**XP_005657826.1 – filamin-C isoform X5 in Sus scrofa**

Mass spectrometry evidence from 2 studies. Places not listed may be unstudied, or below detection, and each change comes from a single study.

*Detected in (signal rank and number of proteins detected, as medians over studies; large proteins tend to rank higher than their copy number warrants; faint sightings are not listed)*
* skeletal muscle | no. 24 of 1800 (2 studies, 19 to 29)
* triceps brachii muscle | no. 35 of 950 (1 study)
* biceps femoris muscle | no. 36 of 910 (1 study)